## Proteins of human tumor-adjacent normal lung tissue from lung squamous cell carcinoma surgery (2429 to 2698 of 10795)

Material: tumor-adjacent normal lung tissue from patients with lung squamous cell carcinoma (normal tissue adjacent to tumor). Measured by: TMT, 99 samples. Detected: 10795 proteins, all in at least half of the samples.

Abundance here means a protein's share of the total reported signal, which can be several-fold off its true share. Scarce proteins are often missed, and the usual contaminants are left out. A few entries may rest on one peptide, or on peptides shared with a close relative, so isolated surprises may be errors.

Symbol	Accession	Protein	Abundance (ppm)	Detected in
OSBPL1A	Q9BXW6	Oxysterol-binding protein-related protein 1	70	99/99
UCHL5	Q9Y5K5	Ubiquitin carboxyl-terminal hydrolase isozyme L5	70	99/99
HABP2	Q14520	Factor VII-activating protease	70	99/99
TCERG1	O14776	Transcription elongation regulator 1	70	99/99
CRELD2	Q6UXH1	Protein disulfide isomerase CRELD2	70	99/99
ENPP4	Q9Y6X5	Bis(5'-adenosyl)-triphosphatase ENPP4	70	99/99
CRLF3	Q8IUI8	Cytokine receptor-like factor 3	70	99/99
VAC14	Q08AM6	Protein VAC14 homolog	70	99/99
ACTA2	P62736	Actin, aortic smooth muscle	70	99/99
RAPH1	Q70E73	Ras-associated and pleckstrin homology domains-containing protein 1	69	99/99
SMARCE1	Q969G3	SWI/SNF-related matrix-associated actin-dependent regulator of chromatin subfamily E member 1	69	99/99
MDC1	Q14676	Mediator of DNA damage checkpoint protein 1	69	99/99
GAPVD1	Q14C86	GTPase-activating protein and VPS9 domain-containing protein 1	69	99/99
POLR2E	P19388	DNA-directed RNA polymerases I, II, and III subunit RPABC1	69	99/99
SNAP29	O95721	Synaptosomal-associated protein 29	69	99/99
DAB2IP	Q5VWQ8	Disabled homolog 2-interacting protein	69	99/99
PLEKHO2	Q8TD55	Pleckstrin homology domain-containing family O member 2	69	99/99
ATP13A1	Q9HD20	Endoplasmic reticulum transmembrane helix translocase	69	99/99
SUPT5H	O00267	Transcription elongation factor SPT5	69	99/99
PAXX	Q9BUH6	Protein PAXX	69	99/99
DHX38	Q92620	Pre-mRNA-splicing factor ATP-dependent RNA helicase PRP16	69	99/99
SLC39A7	Q92504	Zinc transporter SLC39A7	69	99/99
ADI1	Q9BV57	Acireductone dioxygenase	69	99/99
MICAL1	Q8TDZ2	[F-actin]-monooxygenase MICAL1	69	99/99
MAP7D1	Q3KQU3	MAP7 domain-containing protein 1	69	99/99
OSBPL11	Q9BXB4	Oxysterol-binding protein-related protein 11	69	99/99
DHCR7	Q9UBM7	7-dehydrocholesterol reductase	69	99/99
TBC1D2B	Q9UPU7	TBC1 domain family member 2B	69	99/99
SKIC3	Q6PGP7	Superkiller complex protein 3	69	99/99
GRPEL1	Q9HAV7	GrpE protein homolog 1, mitochondrial	69	99/99
ROS1	P08922	Proto-oncogene tyrosine-protein kinase ROS	69	99/99
SEC22A	Q96IW7	Vesicle-trafficking protein SEC22a	69	99/99
RPRD1B	Q9NQG5	Regulation of nuclear pre-mRNA domain-containing protein 1B	68	99/99
DDX55	Q8NHQ9	ATP-dependent RNA helicase DDX55	68	99/99
ALDH18A1	P54886	Delta-1-pyrroline-5-carboxylate synthase	68	99/99
CLIP1	P30622	CAP-Gly domain-containing linker protein 1	68	99/99
BCAS2	O75934	Pre-mRNA-splicing factor SPF27	68	99/99
GNL3	Q9BVP2	Guanine nucleotide-binding protein-like 3	68	99/99
LGALSL	Q3ZCW2	Galectin-related protein	68	99/99
SASH3	O75995	SAM and SH3 domain-containing protein 3	68	99/99
HNRNPLL	Q8WVV9	Heterogeneous nuclear ribonucleoprotein L-like	68	99/99
KPNA3	O00505	Importin subunit alpha-4	68	99/99
MTCH1	Q9NZJ7	Mitochondrial carrier homolog 1	68	99/99
TPMT	P51580	Thiopurine S-methyltransferase	68	99/99
DCUN1D1	Q96GG9	DCN1-like protein 1	68	99/99
NUP214	P35658	Nuclear pore complex protein Nup214	68	99/99
RAD21	O60216	Double-strand-break repair protein rad21 homolog	68	99/99
LRRFIP2	Q9Y608	Leucine-rich repeat flightless-interacting protein 2	68	99/99
USP39	Q53GS9	Ubiquitin carboxyl-terminal hydrolase 39	68	99/99
MCM7	P33993	DNA replication licensing factor MCM7	68	99/99
PCYT2	Q99447	Ethanolamine-phosphate cytidylyltransferase	68	99/99
NCK1	P16333	SH2/SH3 adapter protein NCK1	68	99/99
TBL2	Q9Y4P3	Transducin beta-like protein 2	68	99/99
NDUFS4	O43181	NADH dehydrogenase [ubiquinone] iron-sulfur protein 4, mitochondrial	68	99/99
ZNF330	Q9Y3S2	Zinc finger protein 330	68	99/99
STK24	Q9Y6E0	Serine/threonine-protein kinase 24	68	99/99
WNK1	Q9H4A3	Serine/threonine-protein kinase WNK1	68	99/99
PPP1R14A	Q96A00	Protein phosphatase 1 regulatory subunit 14A	68	99/99
CASK	O14936	Peripheral plasma membrane protein CASK	67	99/99
NDUFS8	O00217	NADH dehydrogenase [ubiquinone] iron-sulfur protein 8, mitochondrial	67	99/99
PLEKHA3	Q9HB20	Pleckstrin homology domain-containing family A member 3	67	99/99
RAB6A	P20340	Ras-related protein Rab-6A	67	99/99
TMEM263	Q8WUH6	Transmembrane protein 263	67	99/99
ITGA6	P23229	Integrin alpha-6	67	99/99
NUDCD2	Q8WVJ2	NudC domain-containing protein 2	67	99/99
STXBP1	P61764	Syntaxin-binding protein 1	67	99/99
SEC11C	Q9BY50	Signal peptidase complex catalytic subunit SEC11C	67	99/99
EIF2B2	P49770	Translation initiation factor eIF2B subunit beta	67	99/99
FKBP7	Q9Y680	Peptidyl-prolyl cis-trans isomerase FKBP7	67	99/99
VMA12	Q8N511	Vacuolar ATPase assembly protein VMA12	67	99/99
NPEPL1	Q8NDH3	Probable aminopeptidase NPEPL1	67	99/99
ENSG00000169905	ENSG00000169905		67	99/99
AGO2	Q9UKV8	Protein argonaute-2	67	99/99
NDUFA12	Q9UI09	NADH dehydrogenase [ubiquinone] 1 alpha subcomplex subunit 12	67	99/99
LPA	P08519	Apolipoprotein(a)	67	99/99
PCCA	P05165	Propionyl-CoA carboxylase alpha chain, mitochondrial	67	99/99
RIGI	O95786	Antiviral innate immune response receptor RIG-I	67	99/99
WDR91	A4D1P6	WD repeat-containing protein 91	67	99/99
DRG1	Q9Y295	Developmentally-regulated GTP-binding protein 1	67	99/99
EXOC1	Q9NV70	Exocyst complex component 1	67	99/99
TANGO2	Q6ICL3	Transport and Golgi organization protein 2 homolog	67	99/99
GNAQ	P50148	Guanine nucleotide-binding protein G(q) subunit alpha	67	99/99
DUSP23	Q9BVJ7	Dual specificity protein phosphatase 23	67	99/99
CHORDC1	Q9UHD1	Cysteine and histidine-rich domain-containing protein 1	67	99/99
POGLUT3	Q7Z4H8	Protein O-glucosyltransferase 3	67	99/99
STRN	O43815	Striatin	67	99/99
PLA2G2A	P14555	Phospholipase A2, membrane associated	66	99/99
PPP1R9B	Q96SB3	Neurabin-2	66	99/99
TRIM21	P19474	E3 ubiquitin-protein ligase TRIM21	66	99/99
CCL18	P55774	C-C motif chemokine 18	66	99/99
CBFB	Q13951	Core-binding factor subunit beta	66	99/99
MRI1	Q9BV20	Methylthioribose-1-phosphate isomerase	66	99/99
ABHD10	Q9NUJ1	Palmitoyl-protein thioesterase ABHD10, mitochondrial	66	99/99
POFUT1	Q9H488	GDP-fucose protein O-fucosyltransferase 1	66	99/99
TRADD	Q15628	Tumor necrosis factor receptor type 1-associated DEATH domain protein	66	99/99
VPS18	Q9P253	Vacuolar protein sorting-associated protein 18 homolog	66	99/99
HMGCS1	Q01581	Hydroxymethylglutaryl-CoA synthase, cytoplasmic	66	99/99
ADAM10	O14672	Disintegrin and metalloproteinase domain-containing protein 10	66	99/99
RSL1D1	O76021	Ribosomal L1 domain-containing protein 1	66	99/99
PGAM5	Q96HS1	Serine/threonine-protein phosphatase PGAM5, mitochondrial	66	99/99
LAMB3	Q13751	Laminin subunit beta-3	66	99/99
ZMPSTE24	O75844	CAAX prenyl protease 1 homolog	66	99/99
IGHV2-70D	A0A0C4DH43	Immunoglobulin heavy variable 2-70D	66	90/99
OCIAD2	Q56VL3	OCIA domain-containing protein 2	66	99/99
MCM5	P33992	DNA replication licensing factor MCM5	66	99/99
RANGAP1	P46060	Ran GTPase-activating protein 1	66	99/99
RRAS2	P62070	Ras-related protein R-Ras2	66	99/99
DDX21	Q9NR30	Nucleolar RNA helicase 2	66	99/99
UBE4A	Q14139	Ubiquitin conjugation factor E4 A	66	99/99
DDX24	Q9GZR7	ATP-dependent RNA helicase DDX24	66	99/99
EIF2B1	Q14232	Translation initiation factor eIF2B subunit alpha	66	99/99
HMGN5	P82970	High mobility group nucleosome-binding domain-containing protein 5	65	99/99
PRRC2C	Q9Y520	Protein PRRC2C	65	99/99
ENSG00000211685	ENSG00000211685		65	99/99
LAMC2	Q13753	Laminin subunit gamma-2	65	99/99
DDX18	Q9NVP1	ATP-dependent RNA helicase DDX18	65	99/99
FECH	P22830	Ferrochelatase, mitochondrial	65	99/99
CUL5	Q93034	Cullin-5	65	99/99
TRIM3	O75382	Tripartite motif-containing protein 3	65	99/99
GIPC1	O14908	PDZ domain-containing protein GIPC1	65	99/99
POLR1A	O95602	DNA-directed RNA polymerase I subunit RPA1	65	99/99
MSR1	P21757	Macrophage scavenger receptor types I and II	65	99/99
ASRGL1	Q7L266	Isoaspartyl peptidase/L-asparaginase	65	99/99
GIMAP1	Q8WWP7	GTPase IMAP family member 1	65	99/99
PTK7	Q13308	Inactive tyrosine-protein kinase 7	65	99/99
GOLGA3	Q08378	Golgin subfamily A member 3	65	99/99
NDUFA10	O95299	NADH dehydrogenase [ubiquinone] 1 alpha subcomplex subunit 10, mitochondrial	65	99/99
ARHGAP45	Q92619	Rho GTPase-activating protein 45	65	99/99
SCAMP1	O15126	Secretory carrier-associated membrane protein 1	65	99/99
TRAP1	Q12931	Heat shock protein 75 kDa, mitochondrial	65	99/99
SART1	O43290	U4/U6.U5 tri-snRNP-associated protein 1	65	99/99
IQGAP3	Q86VI3	Ras GTPase-activating-like protein IQGAP3	65	99/99
RRM2B	Q7LG56	Ribonucleoside-diphosphate reductase subunit M2 B	65	99/99
PIP4K2C	Q8TBX8	Phosphatidylinositol 5-phosphate 4-kinase type-2 gamma	65	99/99
MTREX	P42285	Exosome RNA helicase MTR4	65	99/99
EMC1	Q8N766	ER membrane protein complex subunit 1	65	99/99
SYNGR2	O43760	Synaptogyrin-2	65	99/99
AIDA	Q96BJ3	Axin interactor, dorsalization-associated protein	65	99/99
CPOX	P36551	Oxygen-dependent coproporphyrinogen-III oxidase, mitochondrial	65	99/99
DCTD	P32321	Deoxycytidylate deaminase	64	99/99
DUT	P33316	Deoxyuridine 5'-triphosphate nucleotidohydrolase, mitochondrial	64	99/99
ECI1	P42126	Enoyl-CoA delta isomerase 1, mitochondrial	64	99/99
ACE	P12821	Angiotensin-converting enzyme	64	99/99
NDUFA2	O43678	NADH dehydrogenase [ubiquinone] 1 alpha subcomplex subunit 2	64	99/99
SNF8	Q96H20	Vacuolar-sorting protein SNF8	64	99/99
ARFGEF2	Q9Y6D5	Brefeldin A-inhibited guanine nucleotide-exchange protein 2	64	99/99
PROC	P04070	Vitamin K-dependent protein C	64	99/99
CIAO1	O76071	Probable cytosolic iron-sulfur protein assembly protein CIAO1	64	99/99
ARL1	P40616	ADP-ribosylation factor-like protein 1	64	99/99
ADARB1	P78563	Double-stranded RNA-specific editase 1	64	99/99
SMAP2	Q8WU79	Stromal membrane-associated protein 2	64	99/99
IKBKG	Q9Y6K9	NF-kappa-B essential modulator	64	99/99
ENSG00000160695	ENSG00000160695		64	99/99
NCKAP1L	P55160	Nck-associated protein 1-like	64	99/99
IGHV3-64D	A0A0J9YX35	Immunoglobulin heavy variable 3-64D	64	99/99
PAWR	Q96IZ0	PRKC apoptosis WT1 regulator protein	64	99/99
ENTPD1	P49961	Ectonucleoside triphosphate diphosphohydrolase 1	64	99/99
DPP9	Q86TI2	Dipeptidyl peptidase 9	64	99/99
PRPSAP2	O60256	Phosphoribosyl pyrophosphate synthase-associated protein 2	64	99/99
DPM1	O60762	Dolichol-phosphate mannosyltransferase subunit 1	64	99/99
CMTR1	Q8N1G2	Cap-specific mRNA (nucleoside-2'-O-)-methyltransferase 1	64	99/99
SNAP23	O00161	Synaptosomal-associated protein 23	64	99/99
ATP5ME	P56385	ATP synthase F(0) complex subunit e, mitochondrial	64	99/99
ITGA2	P17301	Integrin alpha-2	64	99/99
DLGAP4	Q9Y2H0	Disks large-associated protein 4	64	99/99
TRAFD1	O14545	TRAF-type zinc finger domain-containing protein 1	63	99/99
WASHC1	A8K0Z3	WASH complex subunit 1	63	99/99
AKAP13	Q12802	A-kinase anchor protein 13	63	99/99
BUD31	P41223	Protein BUD31 homolog	63	99/99
MYEF2	Q9P2K5	Myelin expression factor 2	63	99/99
FGL2	Q14314	Fibroleukin	63	99/99
PACSIN3	Q9UKS6	Protein kinase C and casein kinase substrate in neurons protein 3	63	99/99
CUL4A	Q13619	Cullin-4A	63	99/99
MAGT1	Q9H0U3	Dolichyl-diphosphooligosaccharide--protein glycosyltransferase subunit MAGT1	63	99/99
ANKRD44	Q8N8A2	Serine/threonine-protein phosphatase 6 regulatory ankyrin repeat subunit B	63	99/99
IFIT5	Q13325	Interferon-induced protein with tetratricopeptide repeats 5	63	99/99
CYB5B	O43169	Cytochrome b5 type B	63	99/99
ALDH1B1	P30837	Aldehyde dehydrogenase X, mitochondrial	63	99/99
DSG3	P32926	Desmoglein-3	63	99/99
GOLIM4	O00461	Golgi integral membrane protein 4	63	99/99
IRS1	P35568	Insulin receptor substrate 1	63	99/99
UBE3C	Q15386	Ubiquitin-protein ligase E3C	63	99/99
LTBP1	Q14766	Latent-transforming growth factor beta-binding protein 1	63	99/99
COPS7B	Q9H9Q2	COP9 signalosome complex subunit 7b	63	99/99
TPSAB1	Q15661	Tryptase alpha/beta-1	63	99/99
PARP14	Q460N5	Protein mono-ADP-ribosyltransferase PARP14	63	99/99
DARS2	Q6PI48	Aspartate--tRNA ligase, mitochondrial	63	99/99
ADA	P00813	Adenosine deaminase	63	99/99
SLC27A3	Q5K4L6	Long-chain fatty acid transport protein 3	63	99/99
CTBP2	P56545	C-terminal-binding protein 2	63	99/99
TMX3	Q96JJ7	Protein disulfide-isomerase TMX3	63	99/99
HDDC3	Q8N4P3	Guanosine-3',5'-bis(diphosphate) 3'-pyrophosphohydrolase MESH1	62	99/99
POLR2C	P19387	DNA-directed RNA polymerase II subunit RPB3	62	99/99
ACADS	P16219	Short-chain specific acyl-CoA dehydrogenase, mitochondrial	62	99/99
GAK	O14976	Cyclin-G-associated kinase	62	99/99
LAD1	O00515	Ladinin-1	62	99/99
LSM3	P62310	U6 snRNA-associated Sm-like protein LSm3	62	99/99
PITRM1	Q5JRX3	Presequence protease, mitochondrial	62	99/99
CHERP	Q8IWX8	Calcium homeostasis endoplasmic reticulum protein	62	99/99
IGF2BP2	Q9Y6M1	Insulin-like growth factor 2 mRNA-binding protein 2	62	99/99
NPNT	Q6UXI9	Nephronectin	62	99/99
DDX10	Q13206	Probable ATP-dependent RNA helicase DDX10	62	99/99
FCHO2	Q0JRZ9	F-BAR domain only protein 2	62	99/99
PRKAR2B	P31323	cAMP-dependent protein kinase type II-beta regulatory subunit	62	99/99
IRGQ	Q8WZA9	Immunity-related GTPase family Q protein	62	99/99
KCMF1	Q9P0J7	E3 ubiquitin-protein ligase KCMF1	62	99/99
MINK1	Q8N4C8	Misshapen-like kinase 1	62	99/99
IGLV1-40	P01703	Immunoglobulin lambda variable 1-40	62	99/99
ZFYVE26	Q68DK2	Zinc finger FYVE domain-containing protein 26	62	99/99
SMG1	Q96Q15	Serine/threonine-protein kinase SMG1	62	99/99
CLCC1	Q96S66	Chloride channel CLIC-like protein 1	62	99/99
YY1	P25490	Transcriptional repressor protein YY1	62	99/99
RPE	Q96AT9	Ribulose-phosphate 3-epimerase	62	99/99
TIMM8A	O60220	Mitochondrial import inner membrane translocase subunit Tim8 A	62	99/99
HYPK	Q9NX55	Huntingtin-interacting protein K	62	99/99
CASP8	Q14790	Caspase-8	62	99/99
ACTR10	Q9NZ32	Actin-related protein 10	62	99/99
CFAP20	Q9Y6A4	Cilia- and flagella-associated protein 20	62	99/99
OGFR	Q9NZT2	Opioid growth factor receptor	61	99/99
ALG2	Q9H553	Alpha-1,3/1,6-mannosyltransferase ALG2	61	99/99
MAP2	P11137	Microtubule-associated protein 2	61	99/99
EHHADH	Q08426	Peroxisomal bifunctional enzyme	61	99/99
NUP88	Q99567	Nuclear pore complex protein Nup88	61	99/99
DAPK1	P53355	Death-associated protein kinase 1	61	99/99
TACC1	O75410	Transforming acidic coiled-coil-containing protein 1	61	99/99
ADO	Q96SZ5	2-aminoethanethiol dioxygenase	61	99/99
ENG	P17813	Endoglin	61	99/99
ANK2	Q01484	Ankyrin-2	61	99/99
GLYR1	Q49A26	Cytokine-like nuclear factor N-PAC	61	99/99
PACS1	Q6VY07	Phosphofurin acidic cluster sorting protein 1	61	99/99
ATP6V0A1	Q93050	V-type proton ATPase 116 kDa subunit a 1	61	99/99
BCL2L13	Q9BXK5	Bcl-2-like protein 13	61	99/99
SF3B4	Q15427	Splicing factor 3B subunit 4	61	99/99
CDKN1B	P46527	Cyclin-dependent kinase inhibitor 1B	61	99/99
GLB1	P16278	Beta-galactosidase	61	99/99
PGRMC2	O15173	Membrane-associated progesterone receptor component 2	61	99/99
ARHGAP17	Q68EM7	Rho GTPase-activating protein 17	61	99/99
ENSG00000187479	ENSG00000187479		61	99/99
PRPF31	Q8WWY3	U4/U6 small nuclear ribonucleoprotein Prp31	61	99/99
SNX29	Q8TEQ0	Sorting nexin-29	61	99/99
PSME3	P61289	Proteasome activator complex subunit 3	61	99/99
SCAF4	O95104	SR-related and CTD-associated factor 4	61	99/99
BROX	Q5VW32	BRO1 domain-containing protein BROX	61	99/99
PARG	Q86W56	Poly(ADP-ribose) glycohydrolase	61	99/99
RBM22	Q9NW64	Pre-mRNA-splicing factor RBM22	61	99/99
UBE4B	O95155	Ubiquitin conjugation factor E4 B	61	99/99
WASHC4	Q2M389	WASH complex subunit 4	61	99/99
UBXN4	Q92575	UBX domain-containing protein 4	61	99/99
MAPK14	Q16539	Mitogen-activated protein kinase 14	61	99/99
CASP4	P49662	Caspase-4	61	99/99
ERLIN1	O75477	Erlin-1	61	99/99
GGCT	O75223	Gamma-glutamylcyclotransferase	61	99/99
NCOA5	Q9HCD5	Nuclear receptor coactivator 5	61	99/99
TOMM34	Q15785	Mitochondrial import receptor subunit TOM34	61	99/99
CTPS1	P17812	CTP synthase 1	60	99/99
ALOX15	P16050	Polyunsaturated fatty acid lipoxygenase ALOX15	60	99/99
TTLL4	Q14679	Tubulin monoglutamylase TTLL4	60	99/99
DNAJC5	Q9H3Z4	DnaJ homolog subfamily C member 5	60	99/99
IGLV9-49	A0A0B4J1Y8	Immunoglobulin lambda variable 9-49	60	99/99
FMR1	Q06787	Fragile X messenger ribonucleoprotein 1	60	99/99
ETFDH	Q16134	Electron transfer flavoprotein-ubiquinone oxidoreductase, mitochondrial	60	99/99
NUP205	Q92621	Nuclear pore complex protein Nup205	60	99/99
SEPHS1	P49903	Selenide, water dikinase 1	60	99/99
KDSR	Q06136	3-ketodihydrosphingosine reductase	60	99/99
CCDC186	Q7Z3E2	Coiled-coil domain-containing protein 186	60	99/99
CUL4B	Q13620	Cullin-4B	60	99/99
KIF1C	O43896	Kinesin-like protein KIF1C	60	99/99
SPIRE1	Q08AE8	Protein spire homolog 1	60	99/99
NUP50	Q9UKX7	Nuclear pore complex protein Nup50	60	99/99
SCIN	Q9Y6U3	Scinderin	60	99/99